== Proteome of a Roseburia intestinalis and Faecalibacterium prausnitzii co-culture grown on fructose (rows 1–278 of 1946) ==

Roseburia intestinalis and Faecalibacterium prausnitzii, two abundant butyrate-producing bacteria of the human colon, were grown together anaerobically in YCFA medium with fructose as the carbon source. Proteins were extracted from the cell pellet.

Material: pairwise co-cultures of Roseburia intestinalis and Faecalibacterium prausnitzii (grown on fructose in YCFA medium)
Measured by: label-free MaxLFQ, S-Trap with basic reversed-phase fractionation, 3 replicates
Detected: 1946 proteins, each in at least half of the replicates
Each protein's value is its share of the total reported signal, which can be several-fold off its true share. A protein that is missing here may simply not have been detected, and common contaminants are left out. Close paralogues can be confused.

id,name,organism,share (%)
WP_005930548.1,elongation factor Tu,Faecalibacterium prausnitzii,2.2
WP_005931138.1,type I glyceraldehyde-3-phosphate dehydrogenase,Faecalibacterium prausnitzii,1.9
FAEPRAA2165_01342,Microbial anti-inflammatory molecule,Faecalibacterium prausnitzii,1.5
WP_005929090.1,pyruvate:ferredoxin (flavodoxin) oxidoreductase,Faecalibacterium prausnitzii,1.4
WP_006857953.1,pyruvate:ferredoxin (flavodoxin) oxidoreductase,Roseburia intestinalis,1.2
WP_005932750.1,electron transfer flavoprotein subunit beta/FixA family protein,Faecalibacterium prausnitzii,1.1
WP_005932742.1,acetyl-CoA C-acetyltransferase,Faecalibacterium prausnitzii,1.1
WP_005930157.1,"pyruvate, phosphate dikinase",Faecalibacterium prausnitzii,1.1
WP_035394078.1,reverse rubrerythrin-1,Faecalibacterium prausnitzii,1.1
WP_099357292.1,substrate-binding domain-containing protein,Faecalibacterium prausnitzii,0.97
WP_035394767.1,nitrogen fixation protein NifU,Faecalibacterium prausnitzii,0.95
WP_134523355.1,"pyruvate, phosphate dikinase",Roseburia intestinalis,0.89
WP_005932744.1,enoyl-CoA hydratase,Faecalibacterium prausnitzii,0.85
WP_005929303.1,bifunctional 4-hydroxy-3-methylbut-2-enyl diphosphate reductase/30S ribosomal protein S1,Faecalibacterium prausnitzii,0.84
WP_005932746.1,3-hydroxybutyryl-CoA dehydrogenase,Faecalibacterium prausnitzii,0.8
WP_035394408.1,50S ribosomal protein L21,Faecalibacterium prausnitzii,0.78
WP_005932902.1,elongation factor P,Faecalibacterium prausnitzii,0.75
WP_005931064.1,phosphoglycerate kinase,Faecalibacterium prausnitzii,0.73
WP_005931168.1,50S ribosomal protein L10,Faecalibacterium prausnitzii,0.7
WP_005934907.1,50S ribosomal protein L6,Faecalibacterium prausnitzii,0.69
WP_005932243.1,twin-arginine translocation signal domain-containing protein,Faecalibacterium prausnitzii,0.68
WP_035394752.1,30S ribosomal protein S16,Faecalibacterium prausnitzii,0.68
WP_005929235.1,carbon starvation protein A,Faecalibacterium prausnitzii,0.66
WP_005934893.1,30S ribosomal protein S4,Faecalibacterium prausnitzii,0.66
WP_005934941.1,extracellular solute-binding protein,Faecalibacterium prausnitzii,0.64
WP_005932669.1,propionyl-CoA carboxylase,Faecalibacterium prausnitzii,0.62
WP_005935034.1,flavocytochrome c,Faecalibacterium prausnitzii,0.61
WP_005934906.1,50S ribosomal protein L18,Faecalibacterium prausnitzii,0.59
WP_035394757.1,formate C-acetyltransferase,Faecalibacterium prausnitzii,0.59
WP_005932752.1,electron transfer flavoprotein subunit alpha/FixB family protein,Faecalibacterium prausnitzii,0.58
WP_005934342.1,trigger factor,Faecalibacterium prausnitzii,0.58
WP_005934816.1,phosphoenolpyruvate carboxykinase (ATP),Faecalibacterium prausnitzii,0.57
WP_005935203.1,"class II fructose-1,6-bisphosphate aldolase",Faecalibacterium prausnitzii,0.53
WP_006858140.1,cold-shock protein,Roseburia intestinalis,0.51
WP_035394124.1,hypothetical protein,Faecalibacterium prausnitzii,0.51
WP_005932748.1,acyl-CoA dehydrogenase,Faecalibacterium prausnitzii,0.51
WP_005931176.1,50S ribosomal protein L1,Faecalibacterium prausnitzii,0.5
WP_006855162.1,electron transfer flavoprotein subunit alpha/FixB family protein,Roseburia intestinalis,0.48
WP_035394668.1,extracellular solute-binding protein,Faecalibacterium prausnitzii,0.48
WP_005931165.1,50S ribosomal protein L7/L12,Faecalibacterium prausnitzii,0.47
WP_005932850.1,elongation factor Ts,Faecalibacterium prausnitzii,0.47
WP_035394456.1,50S ribosomal protein L19,Faecalibacterium prausnitzii,0.45
WP_005929676.1,hypothetical protein,Faecalibacterium prausnitzii,0.45
WP_035394747.1,DNA-directed RNA polymerase subunit alpha,Faecalibacterium prausnitzii,0.44
WP_005934920.1,50S ribosomal protein L4,Faecalibacterium prausnitzii,0.44
WP_035394088.1,30S ribosomal protein S2,Faecalibacterium prausnitzii,0.44
WP_005934917.1,50S ribosomal protein L2,Faecalibacterium prausnitzii,0.43
WP_055195091.1,sugar ABC transporter substrate-binding protein,Roseburia intestinalis,0.43
WP_035394840.1,ACP S-malonyltransferase,Faecalibacterium prausnitzii,0.42
WP_005930554.1,30S ribosomal protein S12,Faecalibacterium prausnitzii,0.42
WP_006855725.1,50S ribosomal protein L10,Roseburia intestinalis,0.41
WP_005933521.1,ABC transporter substrate-binding protein,Faecalibacterium prausnitzii,0.41
WP_005932785.1,aminopeptidase,Faecalibacterium prausnitzii,0.39
WP_005935358.1,sn-glycerol-3-phosphate ABC transporter ATP-binding protein UgpC,Faecalibacterium prausnitzii,0.38
WP_005933510.1,30S ribosomal protein S6,Faecalibacterium prausnitzii,0.37
WP_005932672.1,oxaloacetate decarboxylase subunit alpha,Faecalibacterium prausnitzii,0.37
WP_005934921.1,50S ribosomal protein L3,Faecalibacterium prausnitzii,0.36
WP_005932671.1,biotin/lipoyl-binding protein,Faecalibacterium prausnitzii,0.36
WP_006857844.1,30S ribosomal protein S4,Roseburia intestinalis,0.35
WP_005934665.1,molecular chaperone DnaK,Faecalibacterium prausnitzii,0.35
WP_055195251.1,elongation factor G,Roseburia intestinalis,0.35
WP_005934905.1,30S ribosomal protein S5,Faecalibacterium prausnitzii,0.34
WP_006855941.1,ABC transporter substrate-binding protein,Roseburia intestinalis,0.34
WP_005933879.1,ribosome recycling factor,Faecalibacterium prausnitzii,0.34
WP_035393669.1,BMP family ABC transporter substrate-binding protein,Faecalibacterium prausnitzii,0.33
WP_005928700.1,PTS transporter subunit EIIC,Faecalibacterium prausnitzii,0.33
WP_006855636.1,substrate-binding domain-containing protein,Roseburia intestinalis,0.33
WP_005931922.1,hypothetical protein,Faecalibacterium prausnitzii,0.33
WP_006855724.1,50S ribosomal protein L7/L12,Roseburia intestinalis,0.33
WP_005931061.1,triose-phosphate isomerase,Faecalibacterium prausnitzii,0.32
WP_015521323.1,sn-glycerol-3-phosphate ABC transporter ATP-binding protein UgpC,Roseburia intestinalis,0.32
WP_006856622.1,extracellular solute-binding protein,Roseburia intestinalis,0.3
WP_035393670.1,purine-nucleoside phosphorylase,Faecalibacterium prausnitzii,0.3
WP_097773359.1,virion core protein (lumpy skin disease virus),Faecalibacterium prausnitzii,0.3
WP_005933459.1,HU family DNA-binding protein,Faecalibacterium prausnitzii,0.29
WP_006858219.1,trigger factor,Roseburia intestinalis,0.29
WP_005931805.1,phosphate acetyltransferase,Faecalibacterium prausnitzii,0.28
WP_005929998.1,50S ribosomal protein L13,Faecalibacterium prausnitzii,0.28
WP_005929625.1,twin-arginine translocation signal domain-containing protein,Faecalibacterium prausnitzii,0.28
WP_005929673.1,hypothetical protein,Faecalibacterium prausnitzii,0.28
WP_006858020.1,phosphoenolpyruvate carboxykinase (ATP),Roseburia intestinalis,0.28
WP_005931181.1,50S ribosomal protein L11,Faecalibacterium prausnitzii,0.28
WP_005930299.1,glucose-1-phosphate adenylyltransferase subunit GlgD,Faecalibacterium prausnitzii,0.27
WP_005935015.1,cobalt chelatase,Faecalibacterium prausnitzii,0.26
WP_006857867.1,50S ribosomal protein L4,Roseburia intestinalis,0.26
WP_005935636.1,cell division protein FtsZ,Faecalibacterium prausnitzii,0.26
WP_005932823.1,IMP dehydrogenase,Faecalibacterium prausnitzii,0.25
WP_005932539.1,chaperonin GroEL,Faecalibacterium prausnitzii,0.25
WP_099357303.1,DNA-directed RNA polymerase subunit beta,Faecalibacterium prausnitzii,0.25
WP_006857863.1,30S ribosomal protein S3,Roseburia intestinalis,0.23
WP_006855268.1,F0F1 ATP synthase subunit beta,Roseburia intestinalis,0.22
WP_005931436.1,sugar kinase,Faecalibacterium prausnitzii,0.22
WP_035394122.1,4Fe-4S binding protein,Faecalibacterium prausnitzii,0.22
WP_005933929.1,YebC/PmpR family DNA-binding transcriptional regulator,Faecalibacterium prausnitzii,0.22
WP_006855857.1,3-hydroxybutyryl-CoA dehydratase,Roseburia intestinalis,0.21
WP_006857855.1,30S ribosomal protein S8,Roseburia intestinalis,0.21
WP_006855727.1,50S ribosomal protein L1,Roseburia intestinalis,0.21
WP_005935313.1,3-hydroxyacyl-ACP dehydratase FabZ,Faecalibacterium prausnitzii,0.2
WP_005934505.1,acetate kinase,Faecalibacterium prausnitzii,0.2
WP_006856368.1,30S ribosomal protein S9,Roseburia intestinalis,0.2
WP_005931184.1,transcription termination/antitermination protein NusG,Faecalibacterium prausnitzii,0.2
WP_005935407.1,twin-arginine translocation signal domain-containing protein,Faecalibacterium prausnitzii,0.2
WP_006858048.1,biotin/lipoyl-binding protein,Roseburia intestinalis,0.19
WP_005931460.1,aminotransferase class I/II-fold pyridoxal phosphate-dependent enzyme,Faecalibacterium prausnitzii,0.19
WP_006858040.1,30S ribosomal protein S1,Roseburia intestinalis,0.19
WP_005934841.1,carbohydrate kinase,Faecalibacterium prausnitzii,0.19
WP_006856202.1,ABC transporter substrate-binding protein,Roseburia intestinalis,0.18
WP_005931925.1,ferredoxin-like protein,Faecalibacterium prausnitzii,0.18
WP_005933847.1,DAK2 domain-containing protein,Faecalibacterium prausnitzii,0.18
WP_035394173.1,lactaldehyde reductase,Faecalibacterium prausnitzii,0.18
WP_005935367.1,transcription elongation factor GreA,Faecalibacterium prausnitzii,0.18
WP_005935145.1,electron transport complex subunit RsxC,Faecalibacterium prausnitzii,0.18
WP_006857763.1,amino acid ABC transporter substrate-binding protein,Roseburia intestinalis,0.18
WP_005933513.1,single-stranded DNA-binding protein,Faecalibacterium prausnitzii,0.18
WP_005931434.1,bifunctional 4-hydroxy-2-oxoglutarate aldolase/2-dehydro-3-deoxy-phosphogluconate aldolase,Faecalibacterium prausnitzii,0.17
WP_006855284.1,NADP-specific glutamate dehydrogenase,Roseburia intestinalis,0.17
WP_035394824.1,adenylosuccinate synthase,Faecalibacterium prausnitzii,0.17
WP_005932941.1,glucose-6-phosphate isomerase,Faecalibacterium prausnitzii,0.17
WP_006857009.1,molecular chaperone DnaK,Roseburia intestinalis,0.17
WP_022113033.1,propionyl-CoA carboxylase subunit beta,Roseburia intestinalis,0.17
WP_005931058.1,"2,3-bisphosphoglycerate-independent phosphoglycerate mutase",Faecalibacterium prausnitzii,0.17
WP_005934900.1,adenylate kinase,Faecalibacterium prausnitzii,0.17
WP_005934679.1,peptidylprolyl isomerase,Faecalibacterium prausnitzii,0.17
WP_005932536.1,co-chaperone GroES,Faecalibacterium prausnitzii,0.16
WP_005930193.1,HPr family phosphocarrier protein,Faecalibacterium prausnitzii,0.16
WP_005935432.1,twin-arginine translocation signal domain-containing protein,Faecalibacterium prausnitzii,0.16
WP_035393289.1,methionine adenosyltransferase,Faecalibacterium prausnitzii,0.16
WP_099357340.1,translation initiation factor IF-3,Faecalibacterium prausnitzii,0.16
WP_082210757.1,elongation factor G,Faecalibacterium prausnitzii,0.16
WP_005928694.1,N-acetylglucosamine-6-phosphate deacetylase,Faecalibacterium prausnitzii,0.16
WP_006859049.1,DNA-directed RNA polymerase subunit beta,Roseburia intestinalis,0.16
WP_097770979.1,transcription termination/antitermination protein NusA,Faecalibacterium prausnitzii,0.16
WP_006858652.1,elongation factor P,Roseburia intestinalis,0.16
WP_005934211.1,4-hydroxy-tetrahydrodipicolinate synthase,Faecalibacterium prausnitzii,0.15
WP_005934370.1,isoleucine--tRNA ligase,Faecalibacterium prausnitzii,0.15
WP_005929020.1,hypothetical protein,Faecalibacterium prausnitzii,0.15
WP_015520416.1,chaperonin GroEL,Roseburia intestinalis,0.15
WP_006857093.1,glycerol kinase GlpK,Roseburia intestinalis,0.15
WP_005935350.1,ABC transporter substrate-binding protein,Faecalibacterium prausnitzii,0.15
WP_005928461.1,cytidylate kinase-like family protein,Faecalibacterium prausnitzii,0.15
WP_005935155.1,RnfABCDGE type electron transport complex subunit B,Faecalibacterium prausnitzii,0.15
WP_005930542.1,glutamine-hydrolyzing GMP synthase,Faecalibacterium prausnitzii,0.15
WP_005933515.1,30S ribosomal protein S18,Faecalibacterium prausnitzii,0.15
WP_005931478.1,glucuronate isomerase,Faecalibacterium prausnitzii,0.15
WP_035394469.1,extracellular solute-binding protein,Faecalibacterium prausnitzii,0.15
WP_005930261.1,F0F1 ATP synthase subunit beta,Faecalibacterium prausnitzii,0.15
WP_006858046.1,oxaloacetate decarboxylase subunit alpha,Roseburia intestinalis,0.14
WP_035393739.1,hypothetical protein,Faecalibacterium prausnitzii,0.14
WP_035394444.1,aspartate-semialdehyde dehydrogenase,Faecalibacterium prausnitzii,0.14
WP_035393999.1,LL-diaminopimelate aminotransferase,Faecalibacterium prausnitzii,0.14
WP_006857946.1,PLP-dependent transferase,Roseburia intestinalis,0.14
WP_015561558.1,phosphate acetyltransferase,Roseburia intestinalis,0.14
WP_005935131.1,"dTDP-4-dehydrorhamnose 3,5-epimerase",Faecalibacterium prausnitzii,0.14
WP_035393285.1,orotate phosphoribosyltransferase,Faecalibacterium prausnitzii,0.14
WP_005936500.1,"dTDP-glucose 4,6-dehydratase",Faecalibacterium prausnitzii,0.14
WP_099357176.1,aspartate--tRNA(Asn) ligase,Faecalibacterium prausnitzii,0.14
WP_006856799.1,ABC transporter substrate-binding protein,Roseburia intestinalis,0.14
WP_005928997.1,trigger factor,Faecalibacterium prausnitzii,0.14
WP_005933130.1,translation initiation factor IF-2,Faecalibacterium prausnitzii,0.13
WP_005934832.1,glycoside hydrolase family 32 protein,Faecalibacterium prausnitzii,0.13
WP_035393473.1,ABC transporter substrate-binding protein,Faecalibacterium prausnitzii,0.13
WP_035393267.1,hypothetical protein,Faecalibacterium prausnitzii,0.13
WP_005928481.1,transketolase family protein,Faecalibacterium prausnitzii,0.13
WP_015560436.1,4Fe-4S binding protein,Roseburia intestinalis,0.13
WP_006858037.1,electron transport complex subunit RsxC,Roseburia intestinalis,0.13
WP_015520458.1,polymer-forming cytoskeletal protein,Roseburia intestinalis,0.12
WP_005935141.1,hypothetical protein,Faecalibacterium prausnitzii,0.12
WP_035393712.1,uracil phosphoribosyltransferase,Faecalibacterium prausnitzii,0.12
WP_035393707.1,aldose epimerase,Faecalibacterium prausnitzii,0.12
WP_005936461.1,ribose-phosphate pyrophosphokinase,Faecalibacterium prausnitzii,0.12
WP_035393334.1,phosphoribosylaminoimidazolesuccinocarboxamide synthase,Faecalibacterium prausnitzii,0.12
WP_005935299.1,acetyl-CoA carboxylase carboxyltransferase subunit alpha,Faecalibacterium prausnitzii,0.12
WP_005930390.1,1-phosphofructokinase,Faecalibacterium prausnitzii,0.12
WP_035393193.1,glucosamine-6-phosphate deaminase,Faecalibacterium prausnitzii,0.12
WP_005935404.1,twin-arginine translocation signal domain-containing protein,Faecalibacterium prausnitzii,0.12
WP_006858907.1,ribosome recycling factor,Roseburia intestinalis,0.12
WP_005932328.1,glycogen/starch/alpha-glucan phosphorylase,Faecalibacterium prausnitzii,0.12
WP_005930302.1,glucose-1-phosphate adenylyltransferase,Faecalibacterium prausnitzii,0.12
WP_005936447.1,cysteine synthase A,Faecalibacterium prausnitzii,0.11
WP_005934452.1,hypothetical protein,Faecalibacterium prausnitzii,0.11
WP_097771893.1,translational GTPase TypA,Faecalibacterium prausnitzii,0.11
WP_134523148.1,sugar ABC transporter substrate-binding protein,Roseburia intestinalis,0.11
WP_044998452.1,phosphate/phosphite/phosphonate ABC transporter substrate-binding protein,Roseburia intestinalis,0.11
WP_006855573.1,6-phosphofructokinase,Roseburia intestinalis,0.11
WP_005933383.1,histidine triad nucleotide-binding protein,Faecalibacterium prausnitzii,0.11
WP_005934521.1,cysteine desulfurase,Faecalibacterium prausnitzii,0.11
WP_006857868.1,50S ribosomal protein L3,Roseburia intestinalis,0.11
WP_006858754.1,ketol-acid reductoisomerase,Roseburia intestinalis,0.11
WP_005936491.1,glucose-1-phosphate thymidylyltransferase RfbA,Faecalibacterium prausnitzii,0.11
WP_005931783.1,putative lipase/acylhydrolase,Faecalibacterium prausnitzii,0.11
WP_006859056.1,30S ribosomal protein S7,Roseburia intestinalis,0.11
WP_050762763.1,M24 family metallopeptidase,Faecalibacterium prausnitzii,0.11
WP_006859048.1,DNA-directed RNA polymerase subunit beta',Roseburia intestinalis,0.1
WP_005929333.1,elongation factor G,Faecalibacterium prausnitzii,0.1
WP_005935430.1,DUF4428 domain-containing protein,Faecalibacterium prausnitzii,0.1
WP_005932613.1,bifunctional metallophosphatase/5'-nucleotidase,Faecalibacterium prausnitzii,0.1
WP_005933880.1,UMP kinase,Faecalibacterium prausnitzii,0.1
WP_005933380.1,alanine--tRNA ligase,Faecalibacterium prausnitzii,0.1
WP_005931397.1,mannitol dehydrogenase family protein,Faecalibacterium prausnitzii,0.1
WP_005929185.1,serine--tRNA ligase,Faecalibacterium prausnitzii,0.1
WP_006856006.1,sporulation protein YtfJ,Roseburia intestinalis,0.1
WP_015520447.1,chemotaxis protein CheA,Roseburia intestinalis,0.1
WP_099357179.1,DivIVA domain-containing protein,Faecalibacterium prausnitzii,0.1
WP_006858688.1,transketolase,Roseburia intestinalis,0.1
WP_035394477.1,aspartate carbamoyltransferase,Faecalibacterium prausnitzii,0.099
WP_005933408.1,phospho-sugar mutase,Faecalibacterium prausnitzii,0.099
WP_006858099.1,fructose-6-phosphate aldolase,Roseburia intestinalis,0.099
WP_097771886.1,glutamine synthetase type III,Faecalibacterium prausnitzii,0.099
WP_005932298.1,proline--tRNA ligase,Faecalibacterium prausnitzii,0.099
WP_006857464.1,elongation factor Ts,Roseburia intestinalis,0.098
WP_035393390.1,PTS glucose transporter subunit IIA,Faecalibacterium prausnitzii,0.098
WP_005933898.1,NADP-specific glutamate dehydrogenase,Faecalibacterium prausnitzii,0.098
WP_005931451.1,RidA family protein,Faecalibacterium prausnitzii,0.096
WP_035394885.1,M3 family oligoendopeptidase,Faecalibacterium prausnitzii,0.096
WP_005930560.1,DNA-directed RNA polymerase subunit beta',Faecalibacterium prausnitzii,0.093
WP_006856367.1,50S ribosomal protein L13,Roseburia intestinalis,0.092
WP_099357267.1,KH domain-containing protein,Faecalibacterium prausnitzii,0.092
WP_006858103.1,"2,3-bisphosphoglycerate-independent phosphoglycerate mutase",Roseburia intestinalis,0.092
WP_015519990.1,50S ribosomal protein L2,Roseburia intestinalis,0.091
WP_005930269.1,F0F1 ATP synthase subunit alpha,Faecalibacterium prausnitzii,0.091
WP_006855677.1,peptidylprolyl isomerase,Roseburia intestinalis,0.091
WP_005934526.1,iron-containing alcohol dehydrogenase,Faecalibacterium prausnitzii,0.09
WP_006857392.1,cobalt chelatase,Roseburia intestinalis,0.09
WP_006856976.1,IMP dehydrogenase,Roseburia intestinalis,0.087
WP_005929276.1,orotidine-5'-phosphate decarboxylase,Faecalibacterium prausnitzii,0.087
WP_005932736.1,butyryl-CoA:acetate CoA-transferase,Faecalibacterium prausnitzii,0.086
WP_098922298.1,ATP-dependent Clp endopeptidase proteolytic subunit ClpP,Faecalibacterium prausnitzii,0.086
WP_005932665.1,sporulation protein YtfJ,Faecalibacterium prausnitzii,0.086
WP_005931599.1,YbaB/EbfC family nucleoid-associated protein,Faecalibacterium prausnitzii,0.086
WP_006858501.1,iron-containing alcohol dehydrogenase,Roseburia intestinalis,0.085
WP_006855761.1,chemotaxis protein CheV,Roseburia intestinalis,0.084
WP_005928825.1,glycoside hydrolase family 2 protein,Faecalibacterium prausnitzii,0.084
WP_006857002.1,glycine--tRNA ligase,Roseburia intestinalis,0.083
WP_005930161.1,UDP-N-acetylglucosamine diphosphorylase,Faecalibacterium prausnitzii,0.082
WP_005936441.1,glutamine--tRNA ligase/YqeY domain fusion protein,Faecalibacterium prausnitzii,0.082
WP_006855226.1,glutamine synthetase,Roseburia intestinalis,0.081
WP_006858033.1,RnfABCDGE type electron transport complex subunit B,Roseburia intestinalis,0.081
WP_134523057.1,carbohydrate ABC transporter substrate-binding protein,Roseburia intestinalis,0.081
WP_005936542.1,valine--tRNA ligase,Faecalibacterium prausnitzii,0.08
WP_099357311.1,FMN-binding protein,Faecalibacterium prausnitzii,0.08
WP_006855803.1,MBL fold metallo-hydrolase,Roseburia intestinalis,0.079
WP_099357257.1,dipeptidase B,Faecalibacterium prausnitzii,0.079
WP_035394155.1,twin-arginine translocation signal domain-containing protein,Faecalibacterium prausnitzii,0.079
WP_005935301.1,beta-ketoacyl-ACP synthase III,Faecalibacterium prausnitzii,0.079
WP_005934830.1,GTP-binding protein,Faecalibacterium prausnitzii,0.078
WP_005933140.1,polyribonucleotide nucleotidyltransferase,Faecalibacterium prausnitzii,0.078
WP_005935201.1,bifunctional folylpolyglutamate synthase/dihydrofolate synthase,Faecalibacterium prausnitzii,0.078
WP_005929477.1,6-phospho-beta-glucosidase,Faecalibacterium prausnitzii,0.078
WP_005932252.1,ATP-binding cassette domain-containing protein,Faecalibacterium prausnitzii,0.077
WP_005935445.1,hypothetical protein,Faecalibacterium prausnitzii,0.076
WP_005930392.1,PTS transporter subunit EIIA,Faecalibacterium prausnitzii,0.076
WP_006857090.1,FAD-dependent oxidoreductase,Roseburia intestinalis,0.075
WP_006857199.1,cysteine synthase A,Roseburia intestinalis,0.075
WP_035394699.1,ROK family glucokinase,Faecalibacterium prausnitzii,0.074
WP_005931526.1,toxic anion resistance protein,Faecalibacterium prausnitzii,0.074
WP_035394610.1,glutamate--tRNA ligase,Faecalibacterium prausnitzii,0.074
WP_035394508.1,TIGR03905 family TSCPD domain-containing protein,Faecalibacterium prausnitzii,0.074
WP_005930411.1,peptide chain release factor 2,Faecalibacterium prausnitzii,0.074
WP_005935303.1,DUF561 domain-containing protein,Faecalibacterium prausnitzii,0.073
WP_005929296.1,deoxyribose-phosphate aldolase,Faecalibacterium prausnitzii,0.073
WP_005928748.1,thioesterase family protein,Faecalibacterium prausnitzii,0.073
WP_097772530.1,glycine--tRNA ligase,Faecalibacterium prausnitzii,0.072
WP_005934224.1,preprotein translocase subunit YajC,Faecalibacterium prausnitzii,0.072
WP_006858947.1,chemotaxis protein CheW,Roseburia intestinalis,0.071
WP_005928879.1,argininosuccinate synthase,Faecalibacterium prausnitzii,0.07
WP_015520028.1,carbamate kinase,Roseburia intestinalis,0.07
WP_005930190.1,phosphoenolpyruvate--protein phosphotransferase,Faecalibacterium prausnitzii,0.07
WP_015560524.1,YebC/PmpR family DNA-binding transcriptional regulator,Roseburia intestinalis,0.069
WP_035393660.1,FprA family A-type flavoprotein,Faecalibacterium prausnitzii,0.069
WP_005931574.1,sugar ABC transporter ATP-binding protein,Faecalibacterium prausnitzii,0.069
WP_006859059.1,substrate-binding domain-containing protein,Roseburia intestinalis,0.068
WP_006856382.1,fibronectin type III domain protein,Roseburia intestinalis,0.068
WP_035394787.1,acyl--CoA ligase,Faecalibacterium prausnitzii,0.068
WP_006855335.1,transcription elongation factor GreA,Roseburia intestinalis,0.068
WP_035395069.1,C69 family dipeptidase,Faecalibacterium prausnitzii,0.067
WP_005929264.1,HU family DNA-binding protein,Faecalibacterium prausnitzii,0.067
WP_006858836.1,"putative alpha amylase, catalytic domain protein",Roseburia intestinalis,0.067
WP_035393178.1,transketolase,Faecalibacterium prausnitzii,0.067

F. prausnitzii proteins make up most of the top of the list, including elongation factor Tu, glyceraldehyde-3-phosphate dehydrogenase, the anti-inflammatory protein MAM and butyryl-CoA pathway enzymes. R. intestinalis contributes pyruvate:ferredoxin oxidoreductase, pyruvate phosphate dikinase and a cold-shock protein.